# CA13 – Carbonic anhydrase 13 in Homo sapiens [Q8N1Q1]

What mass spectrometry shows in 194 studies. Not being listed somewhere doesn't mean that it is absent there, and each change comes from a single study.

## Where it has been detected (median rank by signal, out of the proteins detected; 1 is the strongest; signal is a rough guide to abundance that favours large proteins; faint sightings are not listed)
- jejunal enterocytes | rank 860 of 6200 (1 study)
- tear fluid | rank 750 of 2700 (6 studies, 590 to 1000)
- blood serum | rank 530 of 1300 (1 study)
- jejunal mucosa | rank 1300 of 6400 (1 study)
- OE19 cells | rank 1000 of 3200 (1 study)
- HPAF-II cells | rank 840 of 1900 (1 study)
- platelets | rank 1100 of 3300 (6 studies, 660 to 1400)
- blood platelets | rank 1100 of 2600 (4 studies, 800 to 1200)
- ocular surface | rank 890 of 1600 (1 study)
- peripheral blood mononuclear cells | rank 1900 of 6500 (2 studies, 1400 to 2500)
- pancreatic ductal adenocarcinoma xenograft (Homo sapiens with Mus musculus) | rank 1400 of 2800 (1 study)
- H441 cells | rank 2300 of 7700 (2 studies, 1900 to 2700)
- mammary epithelial and breast cancer cell lines | rank 1800 of 4300 (1 study)
- SW1463 cells | rank 2600 of 8600 (1 study)
- intestinal organoid monolayers (Homo sapiens with microbial community) | rank 2300 of 6300 (1 study)
- HUVEC-CS cells | rank 2200 of 5900 (1 study)
- ileum | rank 1800 of 3500 (1 study)
- HEL cells | rank 2200 of 5500 (1 study)
- RKO cells | rank 2400 of 6500 (6 studies, 1800 to 3000)
- KM12C cells | rank 2500 of 6800 (1 study)
- colorectal tumor | rank 3200 of 10000 (1 study)
- jejunal enteroids | rank 2700 of 6700 (1 study)
- lung | rank 3400 of 9800 (2 studies)
- KM12SM cells | rank 2900 of 6700 (1 study)
- MDA-MB-231 cells | rank 2700 of 5900 (14 studies, middle half 2400 to 3200)
- AML cells | rank 2900 of 6600 (1 study)
- pancreatic duct-like organoids | rank 2200 of 3900 (1 study)
- MelJuSo cells | rank 3000 of 6700 (1 study)
- pancreas | rank 3000 of 6200 (1 study)
- low-grade serous ovarian carcinoma cell lines | rank 2800 of 5500 (1 study)
- HEL92.1.7 cells | rank 3000 of 5800 (1 study)
- UM-UC-3 cells | rank 2800 of 5200 (1 study)
- colorectal cancer organoids | rank 3100 of 6400 (1 study)
- HT-29 cells | rank 3700 of 9100 (3 studies, 3500 to 5200)
- Caco-2 cells | rank 3000 of 6000 (4 studies, 2400 to 5100)
- bone marrow mesenchymal stromal cells | rank 3000 of 5800 (1 study)
- HepG2 cells | rank 3600 of 8000 (10 studies, middle half 3100 to 4100)
- choroid plexus organoids | rank 3200 of 6300 (1 study)
- enteroids | rank 3200 of 6300 (1 study)
- SNU-C5 cells (Homo sapiens with Escherichia coli) | rank 3800 of 9100 (1 study)
- PANC-1 cells | rank 3400 of 7200 (4 studies, 3000 to 5000)
- intestinal epithelial cell monolayers | rank 3000 of 5500 (1 study)
- keratinocytes | rank 2600 of 4000 (1 study)
- articular chondrocytes | rank 3500 of 7200 (1 study)
- dermal fibroblasts | rank 3100 of 5700 (1 study)
- cultured breast cell line | rank 3400 of 6900 (1 study)
- patient-derived tumoroids | rank 3400 of 6600 (1 study)
- SNU-C5 cells | rank 3700 of 8000 (1 study)
- A549 cells | rank 3700 of 8000 (3 studies, 3000 to 6300)
- pancreatic stellate cells | rank 2700 of 4200 (1 study)
- H460 cells | rank 3400 of 6500 (1 study)
- OVCAR-8 cells | rank 3300 of 6000 (1 study)
- T24 cells | rank 3300 of 5700 (1 study)
- right atrium | rank 3100 of 5200 (2 studies, 2800 to 3500)
- colon organoids | rank 3000 of 4800 (2 studies, 1000 to 5000)
- SaOS-2 cells | rank 3700 of 7000 (1 study)
- iPSC-derived astrocytes (Homo sapiens with JC polyomavirus) | rank 3800 of 7600 (1 study)
- hTERT RPE-1 cells | rank 3900 of 7800 (2 studies, 3000 to 4800)
- U2OS cells | rank 3900 of 7600 (7 studies, 1800 to 5400)
- lentoid bodies | rank 4100 of 8700 (1 study)
- cerebral organoids | rank 3600 of 6100 (1 study)
- SW1990 cells | rank 3900 of 7000 (1 study)
- bronchial epithelial cells (Homo sapiens with Severe acute respiratory syndrome-related coronavirus) | rank 3400 of 5400 (1 study)
- cholangiocytes | rank 4000 of 7500 (1 study)
- left atrium | rank 3400 of 5300 (1 study)
- ERα-CALUX cells | rank 3200 of 4700 (1 study)
- MEG-01 cells | rank 4000 of 7300 (2 studies, 3000 to 5000)
- SUM159PT cells | rank 4000 of 7200 (1 study)
- MCF10A cells | rank 4100 of 7400 (3 studies, 3100 to 5000)
- umbilical vein endothelial cells | rank 3900 of 6500 (1 study)
- SW480 cells | rank 3500 of 5200 (1 study)
- bronchial epithelial cells (Homo sapiens with Severe acute respiratory syndrome coronavirus 2) | rank 3500 of 5400 (1 study)
- JJN-3 cells | rank 4500 of 8400 (1 study)
- Jurkat cells | rank 3900 of 6200 (1 study)
- kidney cortex | rank 3900 of 6200 (1 study)
- K562 cells | rank 4300 of 7500 (5 studies, 2300 to 4800)
- HCT116 cells | rank 4200 of 7000 (10 studies, middle half 3000 to 4700)
- LM2 cells | rank 4300 of 7400 (1 study)
- synovial membrane | rank 4200 of 7000 (1 study)
- prostate cancer organoids | rank 4300 of 7100 (1 study)
- kidney tubular epithelial cells | rank 4900 of 9200 (1 study)
- colon cancer cells | rank 4000 of 6100 (1 study)
- Calu-3 cells (Homo sapiens with Severe acute respiratory syndrome coronavirus 2) | rank 4400 of 7400 (1 study)
- A-498 cells | rank 4500 of 7400 (1 study)
- DAOY cells | rank 4400 of 7000 (1 study)
- THP-1 macrophages | rank 4400 of 7100 (1 study)
- glioblastoma cells | rank 5000 of 8700 (2 studies, 3700 to 6400)
- LPS141 cells | rank 4400 of 6600 (1 study)
- BLM cells | rank 4800 of 7700 (1 study)
- DLD-1 cells | rank 5200 of 9300 (2 studies, 4000 to 6500)
- THP-1 macrophages (Homo sapiens with Vaccinia virus) | rank 4600 of 7200 (1 study)
- gastric cancer cell lines | rank 4800 of 7500 (1 study)
- iPSC-derived microglia | rank 4500 of 6500 (1 study)
- HMC3 cells | rank 5100 of 8200 (1 study)
- WM239A cells | rank 4800 of 7200 (1 study)
- transplanted colon organoids | rank 4700 of 6700 (1 study)
- skin organoid epidermis | rank 4900 of 7100 (1 study)
- mesenchymal stem cells | rank 5000 of 7500 (1 study)
- HEK293 cells | rank 5400 of 8200 (3 studies, 4700 to 6100)
- SK-MEL-147 cells | rank 5400 of 8000 (1 study)
- HAP1 cells | rank 5500 of 8200 (2 studies, 4600 to 6300)
- MEL202 R625G-DEG cells | rank 5400 of 7900 (1 study)
- LS180 cells | rank 6500 of 11000 (1 study)
- SK-MEL-2 cells | rank 5600 of 8000 (1 study)
- Huh7 cells | rank 5900 of 9000 (2 studies, 4900 to 7000)
- trophectoderm-like cells | rank 5800 of 8600 (1 study)
- PSN1 cells | rank 6100 of 8900 (1 study)
- A375 cells | rank 6200 of 9000 (1 study)

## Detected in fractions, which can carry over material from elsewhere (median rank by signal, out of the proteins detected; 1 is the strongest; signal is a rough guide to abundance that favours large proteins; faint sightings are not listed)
- RKO cells, culture medium | rank 650 of 2200 (1 study)

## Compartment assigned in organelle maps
- cytosol | U2OS cells, HEK293 cells, SGBS preadipocytes

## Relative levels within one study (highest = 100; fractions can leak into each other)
- large intestine cancer cell lines 100, kidney cancer cell lines 97, stomach cancer cell lines 90, pancreas cancer cell lines 84, down to biliary tract cancer cell lines 15
- HCC1569 cells 100, HCC70 cells 64, BT-549 cells 39, HCC1937 cells 21, down to MCF7 cells 10
- HCC1143 cells 100, T47D cells 52, SUM149PT cells 47, HCC38 cells 39, down to CAL-51 cells 14
- MDA-MB-231 cells 100, HCC1599 cells 79, HCC2157 cells 76, BT-549 cells 61, down to MDA-MB-468 cells 34
- RKO cells 100, HT-29 cells 33, induced pluripotent stem cells 7
- HEL92.1.7 cells 100, SET-2 cells 24, UT-7 cells 22, OCI-AML3 cells 19, down to OCI-AML5 cells 14
- HepG2 cells 100, PH5CH hepatocytes 72, HLF cells 48, HLE cells 25, down to SNU-387 cells 21
- LPS141 cells 100, BLM cells 64, K562 cells 53, SK-MEL-147 cells 44, down to NCI-H1975 cells 12
- PANC-1 cells 100, SW1990 cells 58, Panc 10.05 cells 42
- HepG2 cells 100, PH5CH cells 72, PH5CM-LTb1 cells 63, PH5CH-LTm cells 63, down to SNU-387 cells 21
- K562 cells 100, MOLM-16 cells 27

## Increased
- IFN-beta deltaS13 10x vs mock, in human A549 lung epithelial cells carrying an ISG15-promoter Renilla reporter (AIR cells): 1.9x (n=3)
- SARS-CoV-2 infection (24 h) vs uninfected, in human A549-ACE2 cells: 1.4x (n=2)
- osteogenic induction for 14 days vs growth medium (day 0), mock control cells, in human ASC/TERT1 adipose-derived mesenchymal stem cells carrying an empty vector: quantified only in mock day 14 (n=3)
- SARS-CoV-2 infection (24 h) vs mock, in human Calu-3 cells: 1.7x (n=3)
- covalent PIN1 inhibitor CL41 vs DMSO, in cultured human cells: 1.3x (n=2)
- covalent PIN1 inhibitor CL71 vs DMSO, in cultured human cells: 1.4x (n=2)
- differentiated glioma cells vs glioma stem-like cells, in conditioned medium of patient-derived human glioblastoma cell lines MGG4, MGG6 and MGG8: quantified only in differentiated cells (n=3)
- YRDC knockdown vs control knockdown, both in high threonine medium, in human GSC456 glioblastoma stem cells: 1.6x (n=4)
- IFNγ vs untreated, in TAP2 knockout cells, in human HAP1 TAP2 knockout cells: 2.8x (n=3)
- gefitinib-resistant HCC827/GR vs parental HCC827, in human HCC827 lung adenocarcinoma cells: quantified only in GR resistant (n=3)
- BRG1 knockout after 8 months vs early time point, in human HCT116 colorectal cancer cells: 1.9x (n=2)
- auxin-induced UPF1 depletion (24 h) vs DMSO, in human HCT116 cells with auxin-inducible degron-tagged UPF1: 1.7x (n=4)
- PHD2 and GSTP1 double knockout vs control, in human HT29 colorectal cancer cells: 2x (n=3)
- serum starvation (0.01% FBS, 1 day) vs complete medium, in proliferative early-passage human IMR90 lung fibroblasts: 1.6x (n=3)
- hydrogen peroxide (2 h, lysed 24 h later) vs untreated, in proliferative early-passage human IMR90 lung fibroblasts: 2x (n=3)
- day 17 of differentiation vs day 0, in human induced pluripotent stem cells differentiated into keratinocytes in culture: quantified only in Day 17 (n=5)
- passage 0 vs day 17 of differentiation, in human induced pluripotent stem cells differentiated into keratinocytes in culture: 2x (n=5)
- apical-out suspension culture vs Matrigel culture, both in differentiation medium for 6 days, in human jejunal enteroids derived from adult stem cells: 12x (n=4)
- erdafitinib-resistant vs parental, in human JMSU1 bladder cancer cells: 1.8x (n=3)
- CDS2 knockout vs control sgRNA, in human K562 leukemia cells: 1.7x (n=4)
- cisplatin-resistant vs cisplatin-sensitive, in human MDA-MB-231 triple-negative breast cancer cells: 3.2x (n=3)
- cisplatin-resistant vs cisplatin-sensitive, in human MDA-MB-231 triple-negative breast cancer cells: 2.4x (n=3)
- palbociclib (7 days) vs DMSO, in serum-free culture medium of human MDA-MB-231 breast cancer cells: 1.3x (n=3)
- radioresistant vs parental (radiosensitive), in human MDA-MB-231 triple-negative breast cancer cells: 1.6x (n=3)
- IFN-γ (24 h) vs no IFN-γ, both with negative control siRNA, in human NCI-H1944 lung adenocarcinoma cells: 1.4x (n=3)
- IFN-γ (48 h) vs no IFN-γ, both with negative control siRNA, in human NCI-H1944 lung adenocarcinoma cells: 1.3x (n=3)
- IFN-γ (24 h) vs no IFN-γ, both with PTP4A1 siRNA, in human NCI-H1944 lung adenocarcinoma cells: 1.8x (n=3)
- IFN-γ (48 h) vs no IFN-γ, both with PTP4A1 siRNA, in human NCI-H1944 lung adenocarcinoma cells: 1.7x (n=3)
- 12 h after enzymatic dissociation vs undissociated monolayer, in human induced pluripotent stem cell-derived retinal pigment epithelium monolayers: 1.6x (n=3)
- 48 h after enzymatic dissociation vs undissociated monolayer, in human induced pluripotent stem cell-derived retinal pigment epithelium monolayers: 1.6x (n=3)
- palbociclib alone (enlarged) vs palbociclib plus Torin1 for 6 days, in human RPE1 cells arrested in G1 with palbociclib: 1.9x (n=3)
- 10 µM TBBPA vs DMSO (8 days), in in vitro differentiated human SGBS adipocytes: 1.6x (n=4)
- 2 days after wounding vs 1 day after wounding, in full-thickness skin biopsies from leg wounds of healthy older adults: 1.3x (n=14)
- CDS2 knockout vs control sgRNA, in human SK-MEL-2 melanoma cells: 1.5x (n=4)
- 500 nM decitabine vs untreated, in human SKOV3-IP1 ovarian cancer cells: quantified only in decitabine (n=3)
- temozolomide for 6 days vs untreated, in human U251 glioblastoma cells under continuous temozolomide treatment: 1.9x (n=5)
- temozolomide for 10 days vs untreated, in human U251 glioblastoma cells under continuous temozolomide treatment: 1.8x (n=5)
- temozolomide for 13 days vs untreated, in human U251 glioblastoma cells under continuous temozolomide treatment: 1.7x (n=5)

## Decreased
- E326K GCase overexpression vs empty vector, in human Flp-In T-REx HEK293 cells inducibly expressing V5-FLAG-tagged GCase or empty vector: 1.4x (n=2)
- L444P GCase overexpression vs empty vector, in human Flp-In T-REx HEK293 cells inducibly expressing V5-FLAG-tagged GCase or empty vector: 1.4x (n=2)
- ulcer edge vs paired non-involved tissue, in ileal biopsies from patients with Crohn's disease: 1.6x (n=8)
- replicative senescent vs proliferative cells, in human IMR90 lung fibroblasts: 1.9x (n=4)
- replicative senescence vs proliferative, in human IMR90 lung fibroblasts: 1.8x (n=4)
- replicative senescence vs proliferative, both treated with 8 uM Bortezomib for 4 h, in human IMR90 lung fibroblasts: 1.9x (n=4)
- iPSC 201B7 vs parental dermal fibroblasts, in human induced pluripotent stem cells 201B7 vs human dermal fibroblasts HDF1388 in culture: quantified only in Fibroblasts (n=3)
- LIN28A overexpression vs empty vector, in human K562 cells stably transduced with a lentiviral vector: 1.3x (n=3)
- squamous cell carcinoma vs adenocarcinoma, in early-stage non-small cell lung cancer tumours: 1.8x (n=32)
- large cell neuroendocrine carcinoma vs adenocarcinoma, in early-stage non-small cell lung cancer tumours: 1.8x (n=10)

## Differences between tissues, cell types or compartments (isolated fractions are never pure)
- immortalized HCMEC/D3 cells vs primary HBMVEC, in Homo sapiens: 5.4x lower (n=3)
- RKO cells vs iPSCs, in Homo sapiens: 15x higher (n=3)
- fibroblast-like synoviocytes vs mesenchymal stromal cells, in Homo sapiens: 3.1x lower (n=5)

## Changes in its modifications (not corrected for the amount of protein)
- S5 phosphorylation (Q8N1Q1): hypoxia and glucose deprivation vs normoxia and glucose-replete, in human 5637 bladder cancer cells: 1.8x higher (n=3)